## Rattus norvegicus Fam177a1 Family with sequence similarity 177, member A1 [A0A8I5Y661]

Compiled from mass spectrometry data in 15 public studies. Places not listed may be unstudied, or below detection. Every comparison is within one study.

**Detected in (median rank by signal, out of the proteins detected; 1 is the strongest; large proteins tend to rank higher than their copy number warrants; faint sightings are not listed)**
  trigeminal ganglion [rank 1600 of 4800 (1 study)]
  cerebellar white matter [rank 2300 of 4900 (1 study)]
  spinal cord [rank 3100 of 6700 (2 studies, 1900 to 4400)]
  oligodendrocyte precursor cells [rank 2400 of 3400 (1 study)]
  spermatids [rank 2700 of 4200 (1 study)]
  hippocampus [rank 3400 of 6800 (4 studies, 2500 to 4700)]
  submandibular gland [rank 3100 of 4700 (1 study)]
  frontal cortex [rank 3800 of 6700 (1 study)]
  cerebellum molecular layer [rank 3500 of 5100 (1 study)]
  neurointermediate lobe of pituitary [rank 4400 of 7000 (1 study)]

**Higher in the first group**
  primary oligodendrocyte precursor cells from neonatal rat cortex, differentiated in culture | 6 days of differentiation vs undifferentiated | 2.3x (n=2)

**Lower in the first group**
  hippocampus of 8.5-month-old male rats | NHE6 knockout vs wild type | 1.5x (n=7)
  membrane-enriched fraction of rat L6 myoblast cell line differentiated into myotubes | 3 days of differentiation vs undifferentiated myoblasts | 2x (n=3)
  membrane-enriched fraction of rat L6 myoblast cell line differentiated into myotubes | 7-day myotubes vs undifferentiated myoblasts | 4x (n=3)

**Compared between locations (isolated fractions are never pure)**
  Rattus norvegicus INS-1E cells | membrane fraction vs total lysate | 2.7x higher (n=3)